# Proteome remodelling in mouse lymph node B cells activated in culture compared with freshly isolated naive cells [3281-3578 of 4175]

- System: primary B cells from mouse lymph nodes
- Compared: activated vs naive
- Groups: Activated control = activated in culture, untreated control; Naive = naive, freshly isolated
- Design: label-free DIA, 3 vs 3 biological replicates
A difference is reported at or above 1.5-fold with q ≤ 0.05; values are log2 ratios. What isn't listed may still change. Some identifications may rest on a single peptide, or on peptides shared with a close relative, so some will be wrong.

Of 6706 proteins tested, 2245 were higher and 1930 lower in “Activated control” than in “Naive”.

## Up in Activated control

| symbol | protein id | log2 fold change | replicates agreeing | q |
| --- | --- | --- | --- | --- |
| Kin | Q8K339 | +0.9 | 3/3 | 0.0002 |
| Abce1 | P61222 | +0.9 | 3/3 | 2e-05 |
| Mettl16 | Q9CQG2 | +0.9 | 3/3 | 0.0001 |
| Erap1 | Q9EQH2 | +0.9 | 3/3 | 2e-05 |
| Ndufaf4 | Q9D1H6 | +0.9 | 3/3 | 0.0003 |
| Prxl2b | Q9DB60 | +0.9 | 3/3 | 0.004 |
| Efhd2 | Q9D8Y0 | +0.9 | 3/3 | 1e-05 |
| Atr | Q9JKK8 | +0.9 | 3/3 | 0.02 |
| Ndufaf2 | Q59J78 | +0.9 | 3/3 | 0.002 |
| Ehmt2 | Q9Z148 | +0.9 | 3/3 | 6e-05 |
| Hspbp1 | Q99P31 | +0.9 | 3/3 | 0.0002 |
| Zfp91 | Q62511 | +0.9 | 3/3 | 0.001 |
| Isca1 | Q9D924 | +0.9 | 3/3 | 0.0004 |
| Rtn3 | Q9ES97 | +0.9 | 3/3 | 1e-05 |
| Rpf1 | Q7TND5 | +0.9 | 3/3 | 0.0001 |
| Sugt1 | Q9CX34 | +0.9 | 3/3 | 6e-05 |
| Arfrp1 | Q8BXL7 | +0.9 | 3/3 | 0.01 |
| Myo9b | Q9QY06 | +0.9 | 3/3 | 1e-05 |
| Taf10 | Q8K0H5 | +0.9 | 3/3 | 8e-05 |
| Psmd8 | Q9CX56 | +0.9 | 3/3 | 0.0003 |
| Stx17 | Q9D0I4 | +0.9 | 3/3 | 0.003 |
| Zw10 | O54692 | +0.9 | 3/3 | 4e-05 |
| Golga4 | Q91VW5 | +0.9 | 3/3 | 0.001 |
| Uqcc2 | Q9CQY6 | +0.9 | 3/3 | 0.008 |
| Bud13 | Q8R149 | +0.9 | 3/3 | 0.0003 |
| Prdx4 | O08807 | +0.9 | 3/3 | 0.0004 |
| Pkm | P52480 | +0.9 | 3/3 | 4e-05 |
| Atad3a | Q925I1 | +0.9 | 3/3 | 6e-06 |
| Vmp1 | Q99KU0 | +0.9 | 3/3 | 0.002 |
| Dusp12 | Q9D0T2 | +0.9 | 3/3 | 0.0003 |
| Nfkb2 | Q9WTK5 | +0.9 | 3/3 | 1e-05 |
| Elp4 | Q9ER73 | +0.9 | 3/3 | 0.0007 |
| Ghitm | Q91VC9 | +0.9 | 2/2 | 0.0005 |
| Rara | P11416 | +0.9 | 3/3 | 0.002 |
| Ogfr | Q99PG2 | +0.9 | 3/3 | 4e-05 |
| Rabl3 | Q9D4V7 | +0.9 | 3/3 | 0.004 |
| Sfswap | Q3USH5 | +0.9 | 3/3 | 0.005 |
| Tmed4 | Q8R1V4 | +0.9 | 3/3 | 0.0008 |
| Tmem167a | Q9CR64 | +0.9 | 2/2 | 0.007 |
| Med30 | Q9CQI9 | +0.9 | 2/2 | 0.03 |
| Slc25a32 | Q8BMG8 | +0.9 | 3/3 | 0.005 |
| Lig3 | P97386 | +0.9 | 3/3 | 3e-05 |
| Vcp | Q01853 | +0.9 | 3/3 | 5e-06 |
| Eef1e1 | Q9D1M4 | +0.9 | 3/3 | 0.0003 |
| Myof | Q69ZN7 | +0.9 | 3/3 | 0.001 |
| Yars2 | Q8BYL4 | +0.9 | 3/3 | 0.001 |
| Bag6 | Q9Z1R2 | +0.9 | 3/3 | 2e-05 |
| Zcchc4 | Q8BKW4 | +0.9 | 3/3 | 0.0005 |
| Taf12 | Q8VE65 | +0.9 | 3/3 | 0.002 |
| Mars1 | Q68FL6 | +0.9 | 3/3 | 7e-06 |
| Rbx1 | P62878 | +0.9 | 3/3 | 0.002 |
| Pum3 | Q8BKS9 | +0.9 | 3/3 | 7e-05 |
| Manf | Q9CXI5 | +0.9 | 3/3 | 0.0005 |
| Nudt9 | Q8BVU5 | +0.9 | 3/3 | 0.0002 |
| Fam50a | Q9WV03 | +0.9 | 3/3 | 0.0001 |
| Nop53 | Q8BK35 | +0.9 | 3/3 | 0.0001 |
| Tuba1b | P05213 | +0.9 | 3/3 | 0.0001 |
| Xpo5 | Q924C1 | +0.9 | 3/3 | 0.0002 |
| Mrpl55 | Q9CZ83 | +0.9 | 3/3 | 0.002 |
| Nopchap1 | Q9CX66 | +0.9 | 3/3 | 0.002 |
| Mtx1 | P47802 | +0.9 | 3/3 | 9e-05 |
| Pfdn4 | E9Q6U4 | +0.9 | 3/3 | 0.0002 |
| Wdr73 | Q9CWR1 | +0.9 | 3/3 | 0.001 |
| Htatip2 | Q9Z2G9 | +0.9 | 3/3 | 0.0008 |
| Kti12 | Q9D1R2 | +0.9 | 3/3 | 0.0001 |
| Nde1 | Q9CZA6 | +0.9 | 3/3 | 0.03 |
| Mt-Cyb | P00158 | +0.9 | 3/3 | 0.008 |
| Mrps34 | Q9JIK9 | +0.9 | 3/3 | 0.0001 |
| Ccdc124 | Q9D8X2 | +0.9 | 3/3 | 0.0002 |
| Gars1 | Q9CZD3 | +0.9 | 3/3 | 7e-06 |
| Rcl1 | Q9JJT0 | +0.9 | 3/3 | 2e-05 |
| Cyb5r4 | Q3TDX8 | +0.9 | 3/3 | 0.002 |
| Bloc1s2 | Q9CWG9 | +0.9 | 3/3 | 0.005 |
| Q3U6N9 | Q3U6N9 | +0.9 | 3/3 | 0.0004 |
| Pea15 | Q62048 | +0.9 | 3/3 | 0.01 |
| Psmd2 | Q8VDM4 | +0.9 | 3/3 | 8e-06 |
| Rad23b | P54728 | +0.9 | 3/3 | 3e-05 |
| Orc4 | O88708 | +0.9 | 3/3 | 0.0008 |
| Cwc25 | Q9DBF7 | +0.9 | 3/3 | 5e-05 |
| Gtf2h1 | Q9DBA9 | +0.9 | 3/3 | 0.0007 |
| Cab39 | Q06138 | +0.9 | 3/3 | 9e-05 |
| Rbm28 | Q8CGC6 | +0.9 | 3/3 | 2e-05 |
| Emc1 | Q8C7X2 | +0.9 | 3/3 | 1e-05 |
| Nup214 | Q80U93 | +0.9 | 3/3 | 2e-05 |
| Top3b | Q9Z321 | +0.9 | 3/3 | 0.0002 |
| Mgat2 | Q921V5 | +0.9 | 3/3 | 0.0005 |
| Ccnc | Q62447 | +0.9 | 3/3 | 0.01 |
| Rps3a | P97351 | +0.9 | 3/3 | 4e-05 |
| Snupn | Q80W37 | +0.9 | 3/3 | 0.002 |
| Prpf39 | Q8K2Z2 | +0.9 | 3/3 | 0.0006 |
| Pepd | Q11136 | +0.9 | 3/3 | 0.0003 |
| Trmt44 | Q9D2Q2 | +0.9 | 3/3 | 0.003 |
| Naa30 | Q8CES0 | +0.9 | 3/3 | 0.0002 |
| Zfand2b | Q91X58 | +0.9 | 3/3 | 0.002 |
| Senp6 | Q6P7W0 | +0.9 | 3/3 | 0.001 |
| Dhfr | P00375 | +0.9 | 3/3 | 0.0004 |
| Eif1a | Q60872 | +0.9 | 3/3 | 0.001 |
| Fam136a | Q9CR98 | +0.9 | 3/3 | 0.0001 |
| Derl2 | Q8BNI4 | +0.9 | 3/3 | 0.002 |
| Hspa14 | Q99M31 | +0.9 | 3/3 | 2e-05 |
| Tmed1 | Q3V009 | +0.9 | 3/3 | 0.02 |
| Sap30bp | Q02614 | +0.9 | 3/3 | 0.0005 |
| Slc35b2 | Q91ZN5 | +0.9 | 3/3 | 0.0008 |
| Timm50 | Q9D880 | +0.9 | 3/3 | 0.0002 |
| Elp1 | Q7TT37 | +0.9 | 3/3 | 6e-05 |
| Tomm40 | Q9QYA2 | +0.9 | 3/3 | 1e-05 |
| Jpt2 | Q6PGH2 | +0.9 | 3/3 | 5e-05 |
| Gadd45gip1 | Q9CR59 | +0.9 | 3/3 | 0.0006 |
| Arl2 | Q9D0J4 | +0.9 | 3/3 | 0.0001 |
| Nfkb1 | P25799 | +0.9 | 3/3 | 2e-05 |
| Syncrip | Q7TMK9 | +0.9 | 3/3 | 2e-05 |
| Tsen2 | Q6P7W5 | +0.9 | 3/3 | 0.002 |
| Kyat3 | Q71RI9 | +0.9 | 3/3 | 0.0001 |
| Cnot8 | Q9D8X5 | +0.9 | 3/3 | 0.0003 |
| Rpl21 | O09167 | +0.9 | 3/3 | 0.0009 |
| Efl1 | Q8C0D5 | +0.8 | 3/3 | 2e-05 |
| Ciapin1 | Q8WTY4 | +0.8 | 3/3 | 0.0001 |
| Pex5 | O09012 | +0.8 | 3/3 | 0.0004 |
| Cdv3 | Q4VAA2 | +0.8 | 3/3 | 3e-05 |
| Gclc | P97494 | +0.8 | 3/3 | 4e-05 |
| Ppil3 | Q9D6L8 | +0.8 | 3/3 | 0.0001 |
| Cmtr2 | Q8BWQ4 | +0.8 | 3/3 | 0.05 |
| Ppan | Q91YU8 | +0.8 | 3/3 | 0.0001 |
| Upf1 | Q9EPU0 | +0.8 | 3/3 | 2e-05 |
| Aimp1 | P31230 | +0.8 | 3/3 | 2e-05 |
| Hdhd3 | Q9CYW4 | +0.8 | 3/3 | 0.04 |
| Dhx30 | Q99PU8 | +0.8 | 3/3 | 1e-05 |
| Ubr2 | Q6WKZ8 | +0.8 | 3/3 | 6e-05 |
| Reep4 | Q8K072 | +0.8 | 3/3 | 0.01 |
| Eif6 | O55135 | +0.8 | 3/3 | 3e-05 |
| Gnl2 | Q99LH1 | +0.8 | 3/3 | 1e-05 |
| Wdr18 | Q4VBE8 | +0.8 | 3/3 | 6e-05 |
| Taf11 | Q99JX1 | +0.8 | 3/3 | 0.002 |
| Parl | Q5XJY4 | +0.8 | 3/3 | 0.02 |
| Etnk1 | Q9D4V0 | +0.8 | 3/3 | 0.0001 |
| Eif4e2 | Q8BMB3 | +0.8 | 3/3 | 0.0004 |
| Sgf29 | Q9DA08 | +0.8 | 3/3 | 0.004 |
| Slc35b1 | P97858 | +0.8 | 3/3 | 0.003 |
| Col6a3 | E9PWQ3 | +0.8 | 3/3 | 0.05 |
| Emc3 | Q99KI3 | +0.8 | 3/3 | 0.0007 |
| Zgpat | Q8VDM1 | +0.8 | 3/3 | 0.0001 |
| Psmd12 | Q9D8W5 | +0.8 | 3/3 | 7e-06 |
| Vkorc1l1 | Q6TEK5 | +0.8 | 3/3 | 0.0005 |
| Ppp4r2 | Q0VGB7 | +0.8 | 3/3 | 9e-05 |
| Dcp2 | Q9CYC6 | +0.8 | 3/3 | 0.003 |
| Brix1 | Q9DCA5 | +0.8 | 3/3 | 0.0001 |
| Cdk11b | P24788 | +0.8 | 3/3 | 2e-05 |
| Ddx31 | Q6NZQ2 | +0.8 | 3/3 | 7e-05 |
| Spcs1 | Q9D958 | +0.8 | 3/3 | 0.0004 |

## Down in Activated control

| symbol | accession | log2 fold change | replicates agreeing | q |
| --- | --- | --- | --- | --- |
| Hdac8 | Q8VH37 | -0.8 | 3/3 | 0.002 |
| Lbr | Q3U9G9 | -0.8 | 3/3 | 0.0001 |
| Mbnl1 | Q9JKP5 | -0.8 | 3/3 | 5e-05 |
| Zmynd11 | Q8R5C8 | -0.8 | 3/3 | 0.002 |
| U2af1 | Q9D883 | -0.8 | 3/3 | 0.002 |
| Gmeb2 | P58929 | -0.8 | 3/3 | 0.0001 |
| Smc5 | Q8CG46 | -0.8 | 3/3 | 3e-05 |
| Nfrkb | Q6PIJ4 | -0.8 | 3/3 | 0.0002 |
| Glyr1 | Q922P9 | -0.8 | 3/3 | 0.0001 |
| Cdc42 | P60766 | -0.8 | 3/3 | 3e-05 |
| Nmi | O35309 | -0.8 | 3/3 | 0.0001 |
| Iars2 | Q8BIJ6 | -0.8 | 3/3 | 2e-05 |
| Snx2 | Q9CWK8 | -0.8 | 3/3 | 3e-05 |
| Kiaa0319l | Q8K135 | -0.8 | 3/3 | 0.009 |
| Tp53rkb | Q99PW4 | -0.8 | 3/3 | 0.0005 |
| Hcfc1 | Q61191 | -0.8 | 3/3 | 1e-05 |
| Cdyl | Q9WTK2 | -0.8 | 3/3 | 0.002 |
| Pik3r1 | P26450 | -0.8 | 3/3 | 0.0009 |
| Asap1 | Q9QWY8 | -0.8 | 3/3 | 0.004 |
| Sar1a | P36536 | -0.8 | 3/3 | 6e-05 |
| Nfatc2ip | O09130 | -0.8 | 3/3 | 0.0004 |
| Cbx1 | P83917 | -0.8 | 3/3 | 6e-05 |
| Pccb | Q99MN9 | -0.8 | 3/3 | 0.0001 |
| Pgm2 | Q7TSV4 | -0.8 | 3/3 | 1e-05 |
| Sh3bp2 | Q06649 | -0.8 | 3/3 | 0.01 |
| Pip4k2a | O70172 | -0.8 | 3/3 | 0.0001 |
| Cyfip2 | Q5SQX6 | -0.8 | 3/3 | 3e-05 |
| Ncf4 | P97369 | -0.8 | 3/3 | 2e-05 |
| Gmpr2 | Q99L27 | -0.8 | 3/3 | 0.002 |
| Q8K039 | Q8K039 | -0.8 | 3/3 | 0.01 |
| Dnajc13 | G3X922 | -0.8 | 3/3 | 3e-05 |
| Rgs19 | Q9CX84 | -0.8 | 3/3 | 0.0004 |
| Pgm3 | Q9CYR6 | -0.8 | 3/3 | 6e-05 |
| Mthfs | Q9D110 | -0.8 | 3/3 | 0.0002 |
| Rps6ka3 | P18654 | -0.8 | 3/3 | 2e-05 |
| Pcp4 | P63054 | -0.8 | 2/2 | 0.008 |
| Ctss | O70370 | -0.8 | 3/3 | 0.0004 |
| Eml4 | Q3UMY5 | -0.8 | 3/3 | 1e-05 |
| Stat6 | P52633 | -0.8 | 3/3 | 1e-05 |
| Vps33a | Q9D2N9 | -0.8 | 3/3 | 0.006 |
| Herc4 | Q6PAV2 | -0.8 | 3/3 | 3e-05 |
| Brms1l | Q3U1T3 | -0.8 | 3/3 | 0.006 |
| Terf2 | O35144 | -0.8 | 3/3 | 8e-05 |
| Taf4 | E9QAP7 | -0.8 | 3/3 | 0.004 |
| Pou2af1 | Q64693 | -0.8 | 2/2 | 0.002 |
| Nrf1 | Q9WU00 | -0.8 | 3/3 | 0.0001 |
| Itfg1 | Q99KW9 | -0.8 | 3/3 | 0.003 |
| Baz2b | A2AUY4 | -0.8 | 3/3 | 0.007 |
| Hdac3 | O88895 | -0.8 | 3/3 | 0.002 |
| Elmo1 | Q8BPU7 | -0.8 | 3/3 | 1e-05 |
| Mpi | Q924M7 | -0.8 | 3/3 | 0.0003 |
| Ufsp2 | Q99K23 | -0.8 | 3/3 | 0.0007 |
| Mysm1 | Q69Z66 | -0.8 | 2/2 | 0.009 |
| Fbxo22 | Q78JE5 | -0.8 | 3/3 | 4e-05 |
| Rasgrp3 | Q6NZH9 | -0.8 | 3/3 | 0.0009 |
| Ccdc93 | Q7TQK5 | -0.8 | 3/3 | 0.0004 |
| Tmed7 | D3YZZ5 | -0.8 | 3/3 | 0.0006 |
| Men1 | O88559 | -0.8 | 3/3 | 0.0002 |
| Rps29 | P62274 | -0.8 | 2/2 | 0.02 |
| Rai1 | Q61818 | -0.8 | 3/3 | 0.02 |
| Ilkap | Q8R0F6 | -0.8 | 3/3 | 0.0002 |
| Jmjd1c | Q69ZK6 | -0.8 | 3/3 | 0.0003 |
| Brd4 | Q9ESU6 | -0.8 | 3/3 | 4e-05 |
| Dhrs11 | Q3U0B3 | -0.8 | 3/3 | 0.02 |
| Arl6ip4 | Q9JM93 | -0.8 | 3/3 | 0.003 |
| Mms19 | Q9D071 | -0.8 | 3/3 | 0.001 |
| Qrsl1 | Q9CZN8 | -0.8 | 3/3 | 0.0003 |
| Mzb1 | Q9D8I1 | -0.8 | 3/3 | 0.0001 |
| Hdac10 | Q6P3E7 | -0.8 | 3/3 | 8e-05 |
| Stag1 | Q9D3E6 | -0.8 | 3/3 | 6e-05 |
| Selenof | Q9ERR7 | -0.8 | 3/3 | 0.0001 |
| Lancl1 | O89112 | -0.8 | 3/3 | 0.0005 |
| Fgfr1op2 | Q9CRA9 | -0.8 | 3/3 | 0.0009 |
| Igkv6-17 | P01633 | -0.8 | 2/2 | 0.004 |
| Eno1 | P17182 | -0.8 | 3/3 | 0.0002 |
| Cap1 | P40124 | -0.8 | 3/3 | 3e-05 |
| Hnrnph3 | D3YWT1 | -0.8 | 3/3 | 0.0001 |
| Them6 | Q80ZW2 | -0.8 | 3/3 | 0.0001 |
| Rap1gds1 | E9Q912 | -0.8 | 3/3 | 1e-05 |
| Hint3 | Q9CPS6 | -0.8 | 3/3 | 0.003 |
| Mob4 | Q6PEB6 | -0.8 | 3/3 | 0.01 |
| Atp6v0a2 | P15920 | -0.8 | 3/3 | 0.0004 |
| Tle3 | Q08122 | -0.8 | 3/3 | 0.0003 |
| Pgm1 | Q9D0F9 | -0.8 | 3/3 | 0.0002 |
| Arpc2 | Q9CVB6 | -0.8 | 3/3 | 4e-05 |
| Pcnt | P48725 | -0.8 | 3/3 | 0.0001 |
| Actg1 | P63260 | -0.8 | 3/3 | 0.0003 |
| Cep68 | Q8C0D9 | -0.8 | 3/3 | 0.02 |
| Morc3 | F7BJB9 | -0.8 | 3/3 | 0.0001 |
| Psmb8 | P28063 | -0.8 | 3/3 | 0.0001 |
| Plin3 | Q9DBG5 | -0.8 | 3/3 | 0.002 |
| Lpcat1 | Q3TFD2 | -0.8 | 3/3 | 0.0003 |
| Slc35e1 | Q8CD26 | -0.8 | 3/3 | 0.03 |
| Nup85 | Q8R480 | -0.8 | 3/3 | 0.007 |
| Ndufb4 | Q9CQC7 | -0.8 | 3/3 | 0.0002 |
| Zcchc8 | Q9CYA6 | -0.8 | 3/3 | 0.009 |
| Tkfc | Q8VC30 | -0.8 | 3/3 | 0.009 |
| Actl6a | Q9Z2N8 | -0.8 | 3/3 | 3e-05 |
| Dock2 | Q8C3J5 | -0.8 | 3/3 | 1e-05 |
| Engase | Q8BX80 | -0.8 | 3/3 | 0.002 |
| H2-Q7 | P14429 | -0.8 | 3/3 | 9e-05 |
| Pafah1b2 | Q61206 | -0.8 | 3/3 | 0.002 |
| Trpv2 | Q9WTR1 | -0.8 | 3/3 | 0.0007 |
| Slc9a6 | A1L3P4 | -0.8 | 3/3 | 0.003 |
| Cast | P51125 | -0.8 | 3/3 | 5e-05 |
| Kat7 | Q5SVQ0 | -0.8 | 3/3 | 9e-05 |
| Utp23 | Q9CX11 | -0.8 | 3/3 | 0.0001 |
| Lrrfip1 | Q3UZ39 | -0.8 | 3/3 | 0.0002 |
| H1-4 | P43274 | -0.8 | 3/3 | 0.001 |
| Tbc1d8b | A3KGB4 | -0.8 | 3/3 | 0.04 |
| Thap11 | Q9JJD0 | -0.8 | 3/3 | 0.002 |
| Amacr | O09174 | -0.8 | 2/2 | 0.02 |
| Ccar1 | Q8CH18 | -0.7 | 3/3 | 1e-05 |
| Map2k2 | Q63932 | -0.7 | 3/3 | 0.0001 |
| Prdm10 | Q3UTQ7 | -0.7 | 3/3 | 0.01 |
| Nme3 | Q9WV85 | -0.7 | 3/3 | 0.0002 |
| Erlin1 | Q91X78 | -0.7 | 3/3 | 0.007 |
| Sphk2 | Q9JIA7 | -0.7 | 3/3 | 0.0007 |
| Dcps | Q9DAR7 | -0.7 | 3/3 | 1e-05 |
| Acta2 | P62737 | -0.7 | 3/3 | 0.01 |
| Washc5 | Q8C2E7 | -0.7 | 3/3 | 0.0001 |
| Erlec1 | Q8VEH8 | -0.7 | 2/2 | 0.03 |
| Hmox2 | O70252 | -0.7 | 3/3 | 2e-05 |
| Mapkapk2 | P49138 | -0.7 | 3/3 | 0.0002 |
| Cd72 | P21855 | -0.7 | 3/3 | 0.0002 |
| Nudt14 | Q9D142 | -0.7 | 3/3 | 0.002 |
| Hacd2 | Q9D3B1 | -0.7 | 3/3 | 0.0003 |
| Ptpra | P18052 | -0.7 | 3/3 | 0.006 |
| Dbr1 | Q923B1 | -0.7 | 3/3 | 0.0001 |
| Echs1 | Q8BH95 | -0.7 | 3/3 | 0.0001 |
| Gripap1 | Q8VD04 | -0.7 | 3/3 | 4e-05 |
| Fam32a | Q9CR80 | -0.7 | 3/3 | 0.005 |
| Zdhhc3 | Q8R173 | -0.7 | 2/2 | 0.04 |
| Ssna1 | Q9JJ94 | -0.7 | 3/3 | 0.01 |
| Glul | P15105 | -0.7 | 3/3 | 0.007 |
| Atg5 | Q99J83 | -0.7 | 3/3 | 0.0003 |
| Ate1 | Q9Z2A5 | -0.7 | 3/3 | 0.0007 |
| Cradd | O88843 | -0.7 | 3/3 | 0.01 |
| Cdk5rap2 | Q8K389 | -0.7 | 3/3 | 0.005 |
| Cfap20 | Q8BTU1 | -0.7 | 3/3 | 0.0002 |
| Strn | O55106 | -0.7 | 3/3 | 2e-05 |
| Wasf2 | Q8BH43 | -0.7 | 3/3 | 0.0001 |
| Cd40 | P27512 | -0.7 | 3/3 | 0.003 |
| Ntpcr | Q9CQA9 | -0.7 | 3/3 | 0.002 |
| Tcof1 | O08784 | -0.7 | 3/3 | 4e-05 |
| Scamp3 | O35609 | -0.7 | 3/3 | 0.0004 |
| Uggt1 | Q6P5E4 | -0.7 | 3/3 | 6e-05 |
| Carmil2 | Q3V3V9 | -0.7 | 3/3 | 0.02 |
| Evi2b | Q8VD58 | -0.7 | 3/3 | 0.001 |